**Oryza sativa PIP2-2 – Probable aquaporin PIP2-2**

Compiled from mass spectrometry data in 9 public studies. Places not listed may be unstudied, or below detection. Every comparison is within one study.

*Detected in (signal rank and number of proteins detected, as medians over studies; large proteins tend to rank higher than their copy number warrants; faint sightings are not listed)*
  leaf | #250 of 6200 (5 studies, 110 to 1300)
  shoot (Oryza sativa with Rhizoctonia solani) | #430 of 4300 (1 study)
  shoot | #440 of 4300 (1 study)
  seedling | #650 of 4200 (1 study)
  leaf (Oryza sativa with Magnaporthe oryzae) | #620 of 2300 (1 study)
  anther | #990 of 1600 (1 study)

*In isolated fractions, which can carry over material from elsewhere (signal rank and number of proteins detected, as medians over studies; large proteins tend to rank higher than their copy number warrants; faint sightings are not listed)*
  shoot, extracellular vesicles | #12 of 3900 (1 study)
  leaf, plasma membrane | #11 of 2000 (1 study)
  etiolated seedling, plasma membrane | #32 of 1500 (1 study)
  shoot, extracellular vesicles (Oryza sativa with Rhizoctonia solani) | #110 of 3300 (1 study)
  leaf sheath, plasma membrane | #180 of 1900 (1 study)

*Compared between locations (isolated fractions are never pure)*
  Oryza sativa; seed vs leaf: 70-fold lower (n=3)